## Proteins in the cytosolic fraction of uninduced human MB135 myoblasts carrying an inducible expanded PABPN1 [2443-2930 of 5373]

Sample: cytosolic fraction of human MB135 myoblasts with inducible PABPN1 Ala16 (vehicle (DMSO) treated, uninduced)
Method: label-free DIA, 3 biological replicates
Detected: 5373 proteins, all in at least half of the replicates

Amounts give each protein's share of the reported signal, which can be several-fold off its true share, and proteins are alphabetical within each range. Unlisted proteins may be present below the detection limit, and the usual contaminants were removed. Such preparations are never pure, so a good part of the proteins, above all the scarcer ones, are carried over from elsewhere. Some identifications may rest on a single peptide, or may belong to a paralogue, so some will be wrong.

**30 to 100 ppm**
AAMP – Angio-associated migratory cell protein
ABCC1 – Multidrug resistance-associated protein 1
ABCC4 – ATP-binding cassette sub-family C member 4
ABHD16A – Phosphatidylserine lipase ABHD16A
ACOT13 – Acyl-coenzyme A thioesterase 13
ACOX3 – Peroxisomal acyl-coenzyme A oxidase 3
ACTL6A – Actin-like protein 6A
ACY1 – Aminoacylase-1
ADAM17 – Disintegrin and metalloproteinase domain-containing protein 17
ADGRE5 – Adhesion G protein-coupled receptor E5
ADPRH – ADP-ribosylhydrolase ARH1
AFG2A – ATPase family gene 2 protein homolog A
AGPAT1 – 1-acyl-sn-glycerol-3-phosphate acyltransferase alpha
AGPAT5 – 1-acyl-sn-glycerol-3-phosphate acyltransferase epsilon
AHDC1 – Transcription factor Gibbin
ALG3 – Dol-P-Man:Man(5)GlcNAc(2)-PP-Dol alpha-1,3-mannosyltransferase
ALG5 – Dolichyl-phosphate beta-glucosyltransferase
ALKBH5 – RNA demethylase ALKBH5
ANKLE2 – Ankyrin repeat and LEM domain-containing protein 2
ANKRD17/ANKHD1 – Ankyrin repeat domain-containing protein 17
ANKRD28 – Serine/threonine-protein phosphatase 6 regulatory ankyrin repeat subunit A
AP1S1 – AP-1 complex subunit sigma-1A
AP1S2 – AP-1 complex subunit sigma-2
AP4E1 – AP-4 complex subunit epsilon-1
ARIH2 – E3 ubiquitin-protein ligase ARIH2
ARL2 – ADP-ribosylation factor-like protein 2
ARL6IP4 – ADP-ribosylation factor-like protein 6-interacting protein 4
ARMC10 – Armadillo repeat-containing protein 10
ARMCX2 – Armadillo repeat-containing X-linked protein 2
ARMCX3 – Armadillo repeat-containing X-linked protein 3
ASCC2 – Activating signal cointegrator 1 complex subunit 2
ASL – Argininosuccinate lyase
ATE1 – Arginyl-tRNA--protein transferase 1
ATP2C1 – Calcium-transporting ATPase type 2C member 1
BANF1 – Barrier-to-autointegration factor
BCAT2 – Branched-chain-amino-acid aminotransferase, mitochondrial
BCKDK – Branched-chain alpha-ketoacid dehydrogenase kinase
BCS1L – Mitochondrial chaperone BCS1
BICD2 – Protein bicaudal D homolog 2
BID – BH3-interacting domain death agonist
BORCS5 – BLOC-1-related complex subunit 5
BRI3BP – BRI3-binding protein
BROX – BRO1 domain-containing protein BROX
BTN2A1 – Butyrophilin subfamily 2 member A1
C1GALT1 – Glycoprotein-N-acetylgalactosamine 3-beta-galactosyltransferase 1
C2CD5 – C2 domain-containing protein 5
C8orf33 – UPF0488 protein C8orf33
CAB39 – Calcium-binding protein 39
CALHM5 – Calcium homeostasis modulator protein 5
CASP6 – Caspase-6
CAVIN3 – Caveolae-associated protein 3
CBX5 – Chromobox protein homolog 5
CCAR1 – Cell division cycle and apoptosis regulator protein 1
CCAR2 – Cell cycle and apoptosis regulator protein 2
CCBE1 – Collagen and calcium-binding EGF domain-containing protein 1
CCDC6 – Coiled-coil domain-containing protein 6
CCNY – Cyclin-Y
CD109 – CD109 antigen
CD2BP2 – CD2 antigen cytoplasmic tail-binding protein 2
CD58 – Lymphocyte function-associated antigen 3
CDC42BPB – Serine/threonine-protein kinase MRCK beta
CDK11B – Cyclin-dependent kinase 11B
CDK6 – Cyclin-dependent kinase 6
CDK9 – Cyclin-dependent kinase 9
CELF2 – CUGBP Elav-like family member 2
CEP170 – Centrosomal protein of 170 kDa
CEP170B – Centrosomal protein of 170 kDa protein B
CERCAM – Inactive glycosyltransferase 25 family member 3
CFDP1 – Craniofacial development protein 1
CHCHD3 – MICOS complex subunit MIC19
CHD1L – Chromodomain-helicase-DNA-binding protein 1-like
CHD3/CHD4 – Chromodomain-helicase-DNA-binding protein 3
CHMP3 – Charged multivesicular body protein 3
CHST2 – Carbohydrate sulfotransferase 2
CLASP1 – CLIP-associating protein 1
CLPP – ATP-dependent Clp protease proteolytic subunit, mitochondrial
CLPTM1L – Lipid scramblase CLPTM1L
CMAS – N-acylneuraminate cytidylyltransferase
CNOT2 – CCR4-NOT transcription complex subunit 2
CNPY3 – Protein canopy homolog 3
COL10A1 – Collagen alpha-1(X) chain
COL3A1 – Collagen alpha-1(III) chain
COL4A2 – Collagen alpha-2(IV) chain
COL5A2 – Collagen alpha-2(V) chain
CPM – Carboxypeptidase M
CPQ – Carboxypeptidase Q
CREG1 – Protein CREG1
CRELD2 – Protein disulfide isomerase CRELD2
CRTC1 – CREB-regulated transcription coactivator 1
CTSF – Cathepsin F
CUL1 – Cullin-1
CXorf38 – Uncharacterized protein CXorf38
DARS2 – Aspartate--tRNA ligase, mitochondrial
DBR1 – Lariat debranching enzyme
DCAF7 – DDB1- and CUL4-associated factor 7
DCUN1D1 – DCN1-like protein 1
DDX55 – ATP-dependent RNA helicase DDX55
DECR2 – Peroxisomal 2,4-dienoyl-CoA reductase [(3E)-enoyl-CoA-producing]
DENR – Density-regulated protein
DGAT1 – Diacylglycerol O-acyltransferase 1
DHFR – Dihydrofolate reductase
DHRS4 – Dehydrogenase/reductase SDR family member 4
DHX30 – ATP-dependent RNA helicase DHX30
DHX36 – ATP-dependent DNA/RNA helicase DHX36
DIAPH1 – Protein diaphanous homolog 1
DIDO1 – Death-inducer obliterator 1
DIS3 – Exosome complex exonuclease RRP44
DNAAF5 – Dynein axonemal assembly factor 5
DNAJB6 – DnaJ homolog subfamily B member 6
DNAJC10 – DnaJ homolog subfamily C member 10
DNAJC11 – DnaJ homolog subfamily C member 11
DNAJC19 – Mitochondrial import inner membrane translocase subunit TIM14
DPYD – Dihydropyrimidine dehydrogenase [NADP(+)]
ECE1 – Endothelin-converting enzyme 1
ECM1 – Extracellular matrix protein 1
EEFSEC – Selenocysteine-specific elongation factor
EI24 – Etoposide-induced protein 2.4 homolog
EIF2AK4 – eIF-2-alpha kinase GCN2
EIF2B3 – Translation initiation factor eIF2B subunit gamma
EIPR1 – EARP and GARP complex-interacting protein 1
ELP2 – Elongator complex protein 2
EMC7 – Endoplasmic reticulum membrane protein complex subunit 7
EML2 – Echinoderm microtubule-associated protein-like 2
EML4 – Echinoderm microtubule-associated protein-like 4
ENPP1 – Ectonucleotide pyrophosphatase/phosphodiesterase family member 1
EPG5 – Ectopic P granules protein 5 homolog
ERGIC3 – Endoplasmic reticulum-Golgi intermediate compartment protein 3
ETFDH – Electron transfer flavoprotein-ubiquinone oxidoreductase, mitochondrial
EXOSC8 – Exosome complex component RRP43
EXOSC9 – Exosome complex component RRP45
FAM120C – Constitutive coactivator of PPAR-gamma-like protein 2
FAM168A – Protein FAM168A
FAM50A – Protein FAM50A
FCGRT – IgG receptor FcRn large subunit p51
FITM2 – Acyl-coenzyme A diphosphatase FITM2
FLOT2 – Flotillin-2
FLYWCH2 – FLYWCH family member 2
FNDC3A – Fibronectin type-III domain-containing protein 3A
FNTA – Protein farnesyltransferase/geranylgeranyltransferase type-1 subunit alpha
FOXK1 – Forkhead box protein K1
FSTL1 – Follistatin-related protein 1
FYN/YES1/SRC – Tyrosine-protein kinase Fyn
GALNS – N-acetylgalactosamine-6-sulfatase
GAS6 – Growth arrest-specific protein 6
GATD1 – Glutamine amidotransferase-like class 1 domain-containing protein 1
GBP2 – Guanylate-binding protein 2
GCLM – Glutamate--cysteine ligase regulatory subunit
GEMIN5 – Gem-associated protein 5
GGA1 – ADP-ribosylation factor-binding protein GGA1
GID8 – Glucose-induced degradation protein 8 homolog
GLRX5 – Glutaredoxin-related protein 5, mitochondrial
GLT8D1 – Glycosyltransferase 8 domain-containing protein 1
GMPPA – Mannose-1-phosphate guanylyltransferase regulatory subunit alpha
GMPR2 – GMP reductase 2
GNL3 – Guanine nucleotide-binding protein-like 3
GOLT1B – Vesicle transport protein GOT1B
GREM1 – Gremlin-1
GRIPAP1 – GRIP1-associated protein 1
GSK3A – Glycogen synthase kinase-3 alpha
GSK3B – Glycogen synthase kinase-3 beta
GTF2F1 – General transcription factor IIF subunit 1
GTF2F2 – General transcription factor IIF subunit 2
H3C1/H3-3A/H3C15 – Histone H3.1
HDAC2 – Histone deacetylase 2
HDDC2 – 5'-deoxynucleotidase HDDC2
HDHD2 – Haloacid dehalogenase-like hydrolase domain-containing protein 2
HLA-C – HLA class I histocompatibility antigen, C alpha chain
HMBS – Porphobilinogen deaminase
HNRNPUL2 – Heterogeneous nuclear ribonucleoprotein U-like protein 2
HSPA13 – Heat shock 70 kDa protein 13
HSPBP1 – Hsp70-binding protein 1
IAH1 – Isoamyl acetate-hydrolyzing esterase 1 homolog
IKBKG – NF-kappa-B essential modulator
IRF2BP2 – Interferon regulatory factor 2-binding protein 2
IRS2 – Insulin receptor substrate 2
ISCA2 – Iron-sulfur cluster assembly 2 homolog, mitochondrial
ISOC2 – Isochorismatase domain-containing protein 2
ITGA2B – Integrin alpha-IIb
JMJD6 – Bifunctional arginine demethylase and lysyl-hydroxylase JMJD6
KDM3B – Lysine-specific demethylase 3B
LACTB – Serine beta-lactamase-like protein LACTB, mitochondrial
LACTB2 – Endoribonuclease LACTB2
LAMA3 – Laminin subunit alpha-3
LAMTOR2 – Ragulator complex protein LAMTOR2
LANCL2 – LanC-like protein 2
LARS2 – Leucine--tRNA ligase, mitochondrial
LCMT2 – tRNA wybutosine-synthesizing protein 4
LEPROT – Leptin receptor gene-related protein
LMNB2 – Lamin-B2
LPCAT3 – Lysophospholipid acyltransferase 5
LPCAT4 – Lysophospholipid acyltransferase LPCAT4
LSM12 – Protein LSM12
LUC7L3 – Luc7-like protein 3
LUM – Lumican
LYAR – Cell growth-regulating nucleolar protein
LYPLA2 – Acyl-protein thioesterase 2
MAN2B2 – Epididymis-specific alpha-mannosidase
MANBA – Beta-mannosidase
MAP1S – Microtubule-associated protein 1S
MAP2K3 – Dual specificity mitogen-activated protein kinase kinase 3
MAP4K5 – Mitogen-activated protein kinase kinase kinase kinase 5
MAPK14 – Mitogen-activated protein kinase 14
MAPKAPK2 – MAP kinase-activated protein kinase 2
MBNL1 – Muscleblind-like protein 1
MEMO1 – Protein MEMO1
METAP1 – Methionine aminopeptidase 1
MICALL1 – MICAL-like protein 1
MINPP1 – Multiple inositol polyphosphate phosphatase 1
MON2 – Protein MON2 homolog
MOXD1 – DBH-like monooxygenase protein 1
MPC2 – Mitochondrial pyruvate carrier 2
MPG – DNA-3-methyladenine glycosylase
MRPL1 – Large ribosomal subunit protein uL1m
MRPL20 – Large ribosomal subunit protein bL20m
MRPL23 – Large ribosomal subunit protein uL23m
MRPL3 – Large ribosomal subunit protein uL3m
MRPL39 – Large ribosomal subunit protein mL39
MRPL44 – Large ribosomal subunit protein mL44
MRPL49 – Large ribosomal subunit protein mL49
MRPL9 – Large ribosomal subunit protein bL9m
MRPS17 – Small ribosomal subunit protein uS17m
MRPS18A – Large ribosomal subunit protein mL66
MRPS21 – Small ribosomal subunit protein bS21m
MRPS22 – Small ribosomal subunit protein mS22
MRPS31 – Small ribosomal subunit protein mS31
MRTO4 – mRNA turnover protein 4 homolog
MTCH1 – Mitochondrial carrier homolog 1
MTREX – Exosome RNA helicase MTR4
MTX1 – Metaxin-1
MUSK – Muscle, skeletal receptor tyrosine-protein kinase
MYO18A – Unconventional myosin-XVIIIa
NAGLU – Alpha-N-acetylglucosaminidase
NAPG – Gamma-soluble NSF attachment protein
NAT14 – Probable N-acetyltransferase 14
NBAS – NBAS subunit of NRZ tethering complex
NCAPG – Condensin complex subunit 3
NCDN – Neurochondrin
NCOR2 – Nuclear receptor corepressor 2
NDRG3 – Protein NDRG3
NDUFC2 – NADH dehydrogenase [ubiquinone] 1 subunit C2
NDUFS6 – NADH dehydrogenase [ubiquinone] iron-sulfur protein 6, mitochondrial
NDUFS8 – NADH dehydrogenase [ubiquinone] iron-sulfur protein 8, mitochondrial
NELFB – Negative elongation factor B
NIPSNAP2 – Protein NipSnap homolog 2
NIT1 – Deaminated glutathione amidase
NLN – Neurolysin, mitochondrial
NMT2 – Glycylpeptide N-tetradecanoyltransferase 2
NOTCH2 – Neurogenic locus notch homolog protein 2
NPEPL1 – Probable aminopeptidase NPEPL1
NPM3 – Nucleoplasmin-3
NPTX2 – Neuronal pentraxin-2
NRBP1 – Nuclear receptor-binding protein
NT5DC2 – 5'-nucleotidase domain-containing protein 2
NTM – Neurotrimin
NUDCD3 – NudC domain-containing protein 3
NUDT19 – Acyl-coenzyme A diphosphatase NUDT19
NUP54 – Nucleoporin p54
OCRL – Inositol polyphosphate 5-phosphatase OCRL
OSBPL9 – Oxysterol-binding protein-related protein 9
OTUD4 – OTU domain-containing protein 4
PARP9 – Protein mono-ADP-ribosyltransferase PARP9
PAWR – PRKC apoptosis WT1 regulator protein
PBK – Lymphokine-activated killer T-cell-originated protein kinase
PCYT1A – Choline-phosphate cytidylyltransferase A
PDE6D – Retinal rod rhodopsin-sensitive cGMP 3',5'-cyclic phosphodiesterase subunit delta
PEAK1 – Inactive tyrosine-protein kinase PEAK1
PELO – Protein pelota homolog
PHYHD1 – Phytanoyl-CoA dioxygenase domain-containing protein 1
PIEZO1 – Piezo-type mechanosensitive ion channel component 1
PLAU – Urokinase-type plasminogen activator
PLCB4 – 1-phosphatidylinositol 4,5-bisphosphate phosphodiesterase beta-4
PLCD1 – 1-phosphatidylinositol 4,5-bisphosphate phosphodiesterase delta-1
PLEKHO2 – Pleckstrin homology domain-containing family O member 2
PLGRKT – Plasminogen receptor (KT)
PLK1 – Serine/threonine-protein kinase PLK1
PLSCR1 – Phospholipid scramblase 1
PML – Protein PML
PNKD – Probable thioesterase PNKD
PNPLA6 – Patatin-like phospholipase domain-containing protein 6
POLR2B – DNA-directed RNA polymerase II subunit RPB2
PPBP – Platelet basic protein
PPP3R1 – Calcineurin subunit B type 1
PPP4R2 – Serine/threonine-protein phosphatase 4 regulatory subunit 2
PPP6C – Serine/threonine-protein phosphatase 6 catalytic subunit
PREB – Guanine nucleotide-exchange factor SEC12
PRKAB1 – 5'-AMP-activated protein kinase subunit beta-1
PRKAB2 – 5'-AMP-activated protein kinase subunit beta-2
PRKCA – Protein kinase C alpha type
PRNP – Major prion protein
PRPF39 – Pre-mRNA-processing factor 39
PRPF40A – Pre-mRNA-processing factor 40 homolog A
PRPSAP2 – Phosphoribosyl pyrophosphate synthase-associated protein 2
PRRC2A – Protein PRRC2A
PRUNE1 – Exopolyphosphatase PRUNE1
PSAP – Prosaposin
PSAT1 – Phosphoserine aminotransferase
PSEN1 – Presenilin-1
PSMB9 – Proteasome subunit beta type-9
PSPH – Phosphoserine phosphatase
PTCD3 – Small ribosomal subunit protein mS39
PTGES2 – Prostaglandin E synthase 2
PTGR2 – Prostaglandin reductase 2
PTK2 – Focal adhesion kinase 1
PUDP – Pseudouridine-5'-phosphatase
PUM1 – Pumilio homolog 1
PYCARD – Apoptosis-associated speck-like protein containing a CARD
PYCR1 – Pyrroline-5-carboxylate reductase 1, mitochondrial
RAB32 – Ras-related protein Rab-32
RAB3GAP1 – Rab3 GTPase-activating protein catalytic subunit
RAB3GAP2 – Rab3 GTPase-activating protein non-catalytic subunit
RAB8B – Ras-related protein Rab-8B
RABEP2 – Rab GTPase-binding effector protein 2
RABGGTA – Geranylgeranyl transferase type-2 subunit alpha
RBM14 – RNA-binding protein 14
RBM24/RBM38 – RNA-binding protein 24
RBMX/RBMXL1 – RNA-binding motif protein, X chromosome
RFC2 – Replication factor C subunit 2
RFC3 – Replication factor C subunit 3
RNF170 – E3 ubiquitin-protein ligase RNF170
RNF213 – E3 ubiquitin-protein ligase RNF213
RNF43 – E3 ubiquitin-protein ligase RNF43
ROMO1 – Reactive oxygen species modulator 1
RPAP3 – RNA polymerase II-associated protein 3
RTN2 – Reticulon-2
RUNX2 – Runt-related transcription factor 2
SAMHD1 – Deoxynucleoside triphosphate triphosphohydrolase SAMHD1
SAMM50 – Sorting and assembly machinery component 50 homolog
SCYL1 – N-terminal kinase-like protein
SEC23B – Protein transport protein Sec23B
SEMA4C – Semaphorin-4C
SEPHS1 – Selenide, water dikinase 1
SERINC1 – Serine incorporator 1
SERPINB9 – Serpin B9
SETD3 – Actin-histidine N-methyltransferase
SF3A3 – Splicing factor 3A subunit 3
SGCD – Delta-sarcoglycan
SGPL1 – Sphingosine-1-phosphate lyase 1
SGTB – Small glutamine-rich tetratricopeptide repeat-containing protein beta
SH2B3 – SH2B adapter protein 3
SKIC3 – Superkiller complex protein 3
SLC25A13 – Electrogenic aspartate/glutamate antiporter SLC25A13, mitochondrial
SLC30A9 – Proton-coupled zinc antiporter SLC30A9, mitochondrial
SLC33A1 – Acetyl-coenzyme A transporter 1
SLC41A3 – Solute carrier family 41 member 3
SLC44A1 – Choline transporter-like protein 1
SMAD1 – Mothers against decapentaplegic homolog 1
SMAP2 – Stromal membrane-associated protein 2
SMS – Spermine synthase
SMURF1 – E3 ubiquitin-protein ligase SMURF1
SNRPA1 – U2 small nuclear ribonucleoprotein A'
SNRPC – U1 small nuclear ribonucleoprotein C
SNX27 – Sorting nexin-27
SPAG7 – Sperm-associated antigen 7
SPC24 – Kinetochore protein Spc24
SQSTM1 – Sequestosome-1
SRPK2 – SRSF protein kinase 2
STARD13 – StAR-related lipid transfer protein 13
STAT6 – Signal transducer and activator of transcription 6
STK24 – Serine/threonine-protein kinase 24
STRIP1 – Striatin-interacting protein 1
STXBP1 – Syntaxin-binding protein 1
SUPT5H – Transcription elongation factor SPT5
SUPV3L1 – ATP-dependent RNA helicase SUPV3L1, mitochondrial
SYNPO2 – Synaptopodin-2
TACO1 – Translational activator of cytochrome c oxidase 1
TAP2 – Antigen peptide transporter 2
TATDN1 – Deoxyribonuclease TATDN1
TBC1D13 – TBC1 domain family member 13
TBC1D17 – TBC1 domain family member 17
TBC1D2B – TBC1 domain family member 2B
TBCEL – Tubulin-specific chaperone cofactor E-like protein
TBRG4 – FAST kinase domain-containing protein 4
TCERG1 – Transcription elongation regulator 1
TCOF1 – Treacle protein
TIAL1 – Nucleolysin TIAR
TIGAR – Fructose-2,6-bisphosphatase TIGAR
TJAP1 – Tight junction-associated protein 1
TMA7 – Translation machinery-associated protein 7
TMCO1 – Calcium load-activated calcium channel
TMEM179B – Transmembrane protein 179B
TP53RK – EKC/KEOPS complex subunit TP53RK
TPPP3 – Tubulin polymerization-promoting protein family member 3
TRA2B – Transformer-2 protein homolog beta
TRAPPC8 – Trafficking protein particle complex subunit 8
TRIM33 – E3 ubiquitin-protein ligase TRIM33
TRIOBP – TRIO and F-actin-binding protein
TRIP10 – Cdc42-interacting protein 4
TRIP12 – E3 ubiquitin-protein ligase TRIP12
TRIR – Telomerase RNA component interacting RNase
TRMT5 – tRNA (guanine(37)-N(1))-methyltransferase
TSNAX – Translin-associated protein X
TST – Thiosulfate sulfurtransferase
TUBGCP3 – Gamma-tubulin complex component 3
TXLNA – Alpha-taxilin
TXN2 – Thioredoxin, mitochondrial
U2SURP – U2 snRNP-associated SURP motif-containing protein
UACA – Uveal autoantigen with coiled-coil domains and ankyrin repeats
UBE2D1/UBE2D3/UBE2D2/… – Ubiquitin-conjugating enzyme E2 D1
UBE2F – NEDD8-conjugating enzyme UBE2F
UBE2R2 – Ubiquitin-conjugating enzyme E2 R2
UBL5 – Ubiquitin-like protein 5
UBLCP1 – Ubiquitin-like domain-containing CTD phosphatase 1
UBQLN1 – Ubiquilin-1
UBXN4 – UBX domain-containing protein 4
UCK2 – Uridine-cytidine kinase 2
USP10 – Ubiquitin carboxyl-terminal hydrolase 10
USP11 – Ubiquitin carboxyl-terminal hydrolase 11
USP13 – Ubiquitin carboxyl-terminal hydrolase 13
USP8 – Ubiquitin carboxyl-terminal hydrolase 8
VAC14 – Protein VAC14 homolog
VIPAS39 – Spermatogenesis-defective protein 39 homolog
VPS11 – Vacuolar protein sorting-associated protein 11 homolog
VPS16 – Vacuolar protein sorting-associated protein 16 homolog
VPS18 – Vacuolar protein sorting-associated protein 18 homolog
VPS26C – Vacuolar protein sorting-associated protein 26C
VPS36 – Vacuolar protein-sorting-associated protein 36
VPS37C – Vacuolar protein sorting-associated protein 37C
XIRP1 – Xin actin-binding repeat-containing protein 1
XRN1 – 5'-3' exoribonuclease 1
YIF1B – Protein YIF1B
ZDHHC5 – Palmitoyltransferase ZDHHC5
ZFPL1 – Zinc finger protein-like 1
ZNF598 – E3 ubiquitin-protein ligase ZNF598
ZPR1 – Zinc finger protein ZPR1

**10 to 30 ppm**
AARSD1 – Alanyl-tRNA editing protein Aarsd1
ABCD1 – ATP-binding cassette sub-family D member 1
ABI2 – Abl interactor 2
ALDOB – Fructose-bisphosphate aldolase B
APOBEC3C – DNA dC->dU-editing enzyme APOBEC-3C
ASAP1 – Arf-GAP with SH3 domain, ANK repeat and PH domain-containing protein 1
ATP6V1D – V-type proton ATPase subunit D
B3GAT3 – Galactosylgalactosylxylosylprotein 3-beta-glucuronosyltransferase 3
CHID1 – Chitinase domain-containing protein 1
CLASP2/CLASP1 – CLIP-associating protein 2
COMMD10 – COMM domain-containing protein 10
COX17 – Cytochrome c oxidase copper chaperone
DCLK1 – Serine/threonine-protein kinase DCLK1
DCTPP1 – dCTP pyrophosphatase 1
EHBP1L1 – EH domain-binding protein 1-like protein 1
EXOSC2 – Exosome complex component RRP4
EXOSC6 – Exosome complex component MTR3
FARP1 – FERM, ARHGEF and pleckstrin domain-containing protein 1
FASTKD2 – FAST kinase domain-containing protein 2, mitochondrial
GALC – Galactocerebrosidase
GALNT5 – Polypeptide N-acetylgalactosaminyltransferase 5
GSPT2 – Eukaryotic peptide chain release factor GTP-binding subunit ERF3B
GTF2B – Transcription initiation factor IIB
GUK1 – Guanylate kinase
HECTD1 – E3 ubiquitin-protein ligase HECTD1
HERPUD1 – Homocysteine-responsive endoplasmic reticulum-resident ubiquitin-like domain member 1 protein
HSPA12A – Heat shock 70 kDa protein 12A
IPO11 – Importin-11
LIN7C – Protein lin-7 homolog C
MFF – Mitochondrial fission factor
MRPL45 – Large ribosomal subunit protein mL45
MRPS33 – Small ribosomal subunit protein mS33
NAA25 – N-alpha-acetyltransferase 25, NatB auxiliary subunit
NLE1 – Notchless protein homolog 1
NUBP1 – Cytosolic Fe-S cluster assembly factor NUBP1
NUP98 – Nuclear pore complex protein Nup98-Nup96
OGFR – Opioid growth factor receptor
PEX14 – Peroxisomal membrane protein PEX14
PHC2 – Polyhomeotic-like protein 2
PIGT – GPI-anchor transamidase component PIGT
POLR2E – DNA-directed RNA polymerases I, II, and III subunit RPABC1
POP7 – Ribonuclease P protein subunit p20
PPP1R8 – Nuclear inhibitor of protein phosphatase 1
PTBP2 – Polypyrimidine tract-binding protein 2
PYCR2 – Pyrroline-5-carboxylate reductase 2
RAVER1 – Ribonucleoprotein PTB-binding 1
RBM4 – RNA-binding protein 4
RWDD4 – RWD domain-containing protein 4
SETD7 – Histone-lysine N-methyltransferase SETD7
SIRPA – Tyrosine-protein phosphatase non-receptor type substrate 1
SLC12A2 – Solute carrier family 12 member 2
SLC25A10 – Mitochondrial dicarboxylate carrier
SLC39A13 – Zinc transporter ZIP13
SMARCB1 – SWI/SNF-related matrix-associated actin-dependent regulator of chromatin subfamily B member 1
STK17B – Serine/threonine-protein kinase 17B
STX6 – Syntaxin-6
TAF15 – TATA-binding protein-associated factor 2N
TOMM22 – Mitochondrial import receptor subunit TOM22 homolog
TRIM21 – E3 ubiquitin-protein ligase TRIM21
TRMT1L – tRNA (guanine(27)-N(2))-dimethyltransferase
UFSP2 – Ufm1-specific protease 2
UMPS – Uridine 5'-monophosphate synthase
UQCC2 – Ubiquinol-cytochrome c reductase complex assembly factor 2
YIPF6 – Protein YIPF6